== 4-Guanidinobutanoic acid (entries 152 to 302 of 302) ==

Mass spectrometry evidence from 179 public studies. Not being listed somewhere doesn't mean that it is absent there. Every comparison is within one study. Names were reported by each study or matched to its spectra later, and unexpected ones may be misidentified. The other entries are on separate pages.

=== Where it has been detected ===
- cerebral cortex (Mus musculus) [1 study]
- soleus muscle (Mus musculus) [1 study]
- extensor digitorum longus muscle (Mus musculus) [1 study]
- lung tumor-derived cell lines (Mus musculus) [1 study]
- gastrocnemius muscle (Mus musculus) [1 study]
- astrocytes (Mus musculus) [1 study]
- splenic Tfh cells (Mus musculus) [1 study]
- edible part (Musa acuminata) [1 study]
- edible part (Ocimum basilicum) [1 study]
- mixed tissues (Oryza sativa) [1 study]
- several tissues (Osmanthus fragrans) [1 study]
- rumen fluid (Ovis aries) [1 study]
- edible part (Phaseolus vulgaris) [1 study]
- fruit (Phoenix dactylifera) [1 study]
- plant tissue (Prunus persica) [1 study]
- edible part (Prunus persica) [1 study]
- blood serum (Rattus norvegicus) [1 study]
- brain (Rattus norvegicus) [1 study]
- cortex (Rattus norvegicus) [1 study]
- gastrocnemius muscle (Rattus norvegicus) [1 study]
- skeletal muscle (vastus lateralis) (Rattus norvegicus) [1 study]
- heart (Rattus norvegicus) [1 study]
- kidney (Rattus norvegicus) [1 study]
- adrenal gland (Rattus norvegicus) [1 study]
- colon (Rattus norvegicus) [1 study]
- spleen (Rattus norvegicus) [1 study]
- ovary (Rattus norvegicus) [1 study]
- lung (Rattus norvegicus) [1 study]
- small intestine (Rattus norvegicus) [1 study]
- brown adipose tissue (Rattus norvegicus) [1 study]
- white adipose tissue (Rattus norvegicus) [1 study]
- vena cava (Rattus norvegicus) [1 study]
- blood plasma (Rattus norvegicus) [1 study]
- plant tissue (Salix chienii) [1 study]
- plant tissue (Selaginella moellendorffii) [1 study]
- fruit core (Solanum lycopersicum) [1 study]
- fruit locular tissue (Solanum lycopersicum) [1 study]
- fruit placenta (Solanum lycopersicum) [1 study]
- root (Solanum lycopersicum) [1 study]
- seed (Solanum lycopersicum) [1 study]
- edible part (Solanum lycopersicum) [1 study]
- edible part (Solanum tuberosum) [1 study]
- edible part (Spinacia oleracea) [1 study]
- midgut contents (Spodoptera frugiperda) [1 study]
- cultured cells (Streptomyces clavuligerus) [1 study]
- several tissues (Triticum aestivum) [1 study]
- flag leaf (Triticum aestivum) [1 study]
- plant tissue (Vachellia farnesiana) [1 study]
- cultured cells (Vibrio cholerae) [1 study]
- tadpole (Xenopus tropicalis) [1 study]
- whole tadpole (Xenopus tropicalis) [1 study]
- endosperm (Zea mays) [1 study]
- kernel (Zea mays) [1 study]
- edible part (Zea mays) [1 study]
- gut (microbial community with Mus musculus) [1 study]
- small intestine contents (microbial community with Mus musculus) [1 study]
- cecal contents (microbial community with Mus musculus) [1 study]
- sewage sludge (microbial community) [1 study]
- vinegar (microbial community) [1 study]
- cereal vinegar sediment (microbial community) [1 study]
- stromatolite mat (microbial community) [1 study]
- feces (microbial community with Mus musculus) [1 study]
- cultured cells (unidentified bacterium (cheese culture strain JB182)) [1 study]

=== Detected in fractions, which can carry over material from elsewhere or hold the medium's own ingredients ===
- cultured cells, culture medium (Acutalibacter muris) [1 study]
- cultured cells, culture medium (Akkermansia muciniphila) [1 study]
- root exudate (Avena barbata) [1 study]
- cultured cells, culture medium (Bacteroides caecimuris) [1 study]
- cultured cells, culture medium (Bifidobacterium animalis) [1 study]
- cultured cells, culture medium (Blautia coccoides) [1 study]
- cultured cells, culture medium (Clostridium innocuum) [1 study]
- cultured cells, culture medium (Eggerthella lenta) [1 study]
- cultured cells, culture medium (Enterocloster clostridioformis) [1 study]
- cultured cells, culture medium (Enterococcus faecalis) [1 study]
- cultured cells, ethyl acetate extract of culture broth (Escherichia coli) [1 study]
- cultured cells, culture medium (Flavonifractor plautii) [1 study]
- breast milk, fat fraction (Homo sapiens) [1 study]
- breast milk, skim fraction (Homo sapiens) [1 study]
- CAR-T cells, culture medium (Homo sapiens) [1 study]
- neural progenitor cells, culture medium (Homo sapiens) [1 study]
- cultured cells, culture medium (Limosilactobacillus reuteri) [1 study]
- cultured cells, culture medium (Muribaculum intestinale) [1 study]
- kidney interstitial fluid, interstitial fluid (Mus musculus) [1 study]
- liver interstitial fluid, interstitial fluid (Mus musculus) [1 study]
- lung interstitial fluid, interstitial fluid (Mus musculus) [1 study]
- culture medium (Mus musculus) [1 study]
- cultured cells, culture medium (Turicimonas muris) [1 study]
- cultured cells, culture medium (Veillonella parvula) [1 study]

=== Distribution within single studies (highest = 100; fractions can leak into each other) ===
- Mus musculus: liver 100, kidney 20, lung 6, heart 2
- Mus musculus: liver interstitial fluid interstitial fluid 100, kidney interstitial fluid interstitial fluid 33, lung interstitial fluid interstitial fluid 8, heart interstitial fluid interstitial fluid 4
- Homo sapiens: HK-2 cells 100, 786-O cells 43, 786-M2A cells 35, 786-M1A cells 33

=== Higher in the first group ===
- doxycycline (endogenous NRF2 knockdown, full-length NRF2 rescue) vs no doxycycline [human A549 lung cancer cells with doxycycline-inducible NRF2 shRNA and shRNA-resistant full-length NRF2]: 1.9x (n=4)
- db/db diabetic vs db/m control, both at night (ZT17) [EDTA blood plasma of 10-month-old male db/db mice vs EDTA blood plasma of 10-month-old male db/m mice]: 1.7x (n=3)
- Crohn disease vs non-IBD controls [serum of adult people]: 2x (n=20)
- STZ plus high-fat diet (STAM) vs control at 4 weeks of age [serum of male C57BL/6 STAM-model mice at 4 weeks of age]: 2.3x (n=5)
- Fbxo7 LacZ/LacZ mutant vs wild type, both activated for 48 h [CD4+ T cells isolated from spleens of Fbxo7 LacZ mice and activated in culture with anti-CD3 and anti-CD28]: 2.9x (n=6)
- streptomycin treatment vs untreated [cecal contents of adult C57BL/6 mice]: 11x (n=4)
- DSS colitis (1.5% DSS for 5 days) vs control [cecal contents of C57BL/6 mice]: 2.3x (n=5)
- amoxicillin vs vehicle [luminal contents of the cecum of C57BL/6 mice]: 5.7x (n=6)
- fiber-rich vs fiber-free diet, both colonized with 14SM [cecal contents of BALB/c mice colonized with a 14-member synthetic human gut microbiota]: 4.6x (n=4)
- 14SM colonization vs germ-free, both on fiber-rich diet [cecal contents of BALB/c mice colonized with a 14-member synthetic human gut microbiota vs cecal contents of germ-free BALB/c mice]: 1.7x (n=4)
- amoxicillin vs vehicle [luminal contents of the colon of C57BL/6 mice]: 6.1x (n=5)
- amoxicillin vs vehicle [luminal contents of the distal small intestine of C57BL/6 mice]: 2.7x (n=6)
- age 24 months vs birth [feces of infants and young children]: 2.5x (n=40)
- high temperature vs control temperature, 10 days [flag leaves of stay-green bread wheat genotype]: 1.6x (n=6)
- 10 mM N-methyl-arginine vs PBS vehicle, in sgTomato control cells [human HEK293 cells grown in DMEM with 10% dialyzed FBS]: 3.7x (n=3)
- 20 mM N-methyl-arginine vs PBS vehicle, in sgTomato control cells [human HEK293 cells grown in DMEM with 10% dialyzed FBS]: 4.7x (n=3)
- 10 mM N-methyl-arginine vs PBS vehicle, in ALDH7A1 knockout cells [human HEK293 cells grown in DMEM with 10% dialyzed FBS]: 3.9x (n=3)
- 20 mM N-methyl-arginine vs PBS vehicle, in ALDH7A1 knockout cells [human HEK293 cells grown in DMEM with 10% dialyzed FBS]: 5.3x (n=3)
- 24-month-old vs 3-month-old [liver of male C57BL/6NCrl mice]: 2.6x (n=7)
- SC144 vs vehicle, both in monocrotaline rats [right ventricular free wall of adult male rats]: 2.8x (n=10)
- acc1-5 mutant vs wild type [12-day-old Arabidopsis thaliana Col-0 seedlings]: 2.5x (n=7)
- streptomycin treatment vs untreated [lower small intestine contents of adult C57BL/6 mice]: 3.5x (n=4)
- g6pdi vs DMSO [whole stage 41-43 Xenopus tropicalis tadpoles]: 1.8x (n=3)
- cholelithiasis with Liver-Gallbladder Damp-Heat syndrome vs healthy [urine of adults with cholelithiasis vs urine of adults]: 1.6x (n=28)

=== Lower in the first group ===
- 786-M1A ccRCC cells vs HK2 renal epithelial cells [human 786-M1A clear cell renal carcinoma metastatic cells cultured in Plasmax with 2.5% FBS vs human HK2 renal proximal tubule epithelial cells cultured in Plasmax with 2.5% FBS]: 2x (n=12)
- 786-M2A ccRCC cells vs HK2 renal epithelial cells [human 786-M2A clear cell renal carcinoma metastatic cells cultured in Plasmax with 2.5% FBS vs human HK2 renal proximal tubule epithelial cells cultured in Plasmax with 2.5% FBS]: 1.8x (n=12)
- 786-O ccRCC cells vs HK2 renal epithelial cells [human 786-O clear cell renal carcinoma cells cultured in Plasmax with 2.5% FBS vs human HK2 renal proximal tubule epithelial cells cultured in Plasmax with 2.5% FBS]: 1.8x (n=12)
- obesity without neuropathy vs lean controls [blood plasma of obese adults vs blood plasma of lean adults without neuropathy]: 1.9x (n=43)
- high-fat diet for 10 weeks vs chow diet, both in adult mice [blood plasma of male C57BL/6 mice]: 1.5x (n=10)
- ozone vs air exposure, both on normal drinking water [serum of adult male C57BL/6J mice]: 2.2x (n=8)
- fasted vs fed in TgL mice after tamoxifen [serum of adult mice]: 3.2x (n=4)
- low-fiber purified diet vs chow, both with anti-PD-1 [serum of female C57BL/6J mice bearing subcutaneous tumors]: 1.6x (n=8)
- five-member bacterial community vs germ-free [cecal contents of adult male Swiss Webster mice]: 5.2x (n=9)
- six-member bacterial community vs germ-free [cecal contents of adult male Swiss Webster mice]: 5.2x (n=9)
- conventional microbiota vs germ-free [cecal contents of adult male Swiss Webster mice]: 3.4x (n=3)
- Clostridium sporogenes mono-colonization vs germ-free [cecal contents of adult male Swiss Webster mice]: 1.6x (n=4)
- Citrobacter portucalensis mono-colonization vs germ-free [cecal contents of adult male Swiss Webster mice]: 1.9x (n=8)
- 14SM colonization vs germ-free, both on fiber-free diet [cecal contents of BALB/c mice colonized with a 14-member synthetic human gut microbiota vs cecal contents of germ-free BALB/c mice]: 3x (n=4)
- 10 mM acetate vs 0 mM acetate in Valencia cultures at 50 h [culture supernatant of Eggerthella lenta in defined EDM1 medium]: 1.8x (n=3)
- PolG D256A mutant vs wild-type PolG tumor-derived cell lines [culture medium conditioned by mouse non-small-cell lung cancer tumor-derived cell lines]: 1.5x (n=4)
- Bacteroides acidifaciens colonization vs germ-free [feces of germ-free C57BL/6 mice]: 2.4x (n=4)
- Clostridia consortium colonization vs germ-free [feces of germ-free C57BL/6 mice]: 2.5x (n=4)
- healthy human fecal microbiota transplantation vs untreated [feces of gnotobiotic C57BL/6 mice colonized with ulcerative colitis patient gut microbiota]: 2.8x (n=9)
- six-member bacterial community vs germ-free [feces of adult male Swiss Webster mice]: 6.1x (n=3)
- conventional microbiota vs germ-free [feces of adult male Swiss Webster mice]: 2.6x (n=3)
- Bacteroides thetaiotaomicron mono-colonization vs germ-free [feces of adult male Swiss Webster mice]: 1.6x (n=4)
- Clostridium sporogenes mono-colonization vs germ-free [feces of adult male Swiss Webster mice]: 1.6x (n=4)
- Citrobacter portucalensis mono-colonization vs germ-free [feces of adult male Swiss Webster mice]: 3.1x (n=8)
- high-cellulose purified diet with 1.9% inulin vs low-fiber purified diet, both with anti-PD-1 [feces of female C57BL/6J mice bearing subcutaneous tumors]: 1.9x (n=6)
- specific pathogen free microbiota vs germ-free [feces of adult male C57BL/6 mice]: 4.9x (n=6)
- fragile X syndrome vs isogenic control [human iPSC-derived forebrain excitatory neurons after 4 weeks of maturation]: 2x (n=3)
- Fragile X syndrome vs CRISPR-corrected isogenic control [iPSC-derived forebrain excitatory neurons differentiated in culture for 4 weeks]: 1.7x (n=5)
- ozone vs air, both on control water [lung tissue of adult male C57BL/6J mice]: 2.9x (n=8)
- carboplatin-resistant vs parental [human OVCAR-5 cells]: 2.1x (n=3)
- monocrotaline with vehicle vs control [right ventricular free wall of adult male rats]: 4.3x (n=10)

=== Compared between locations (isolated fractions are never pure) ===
- kidney vs heart [Mus musculus]: 5.3x higher (n=8)
- kidney vs heart interstitial fluid [Mus musculus interstitial fluid]: 5.8x higher (n=8)
- liver vs heart [Mus musculus]: 30x higher (n=8)
- liver vs heart interstitial fluid [Mus musculus interstitial fluid]: 18x higher (n=8)
- lung vs heart [Mus musculus]: 1.9x higher (n=7)
- lung vs heart interstitial fluid [Mus musculus interstitial fluid]: 2.8x higher (n=8)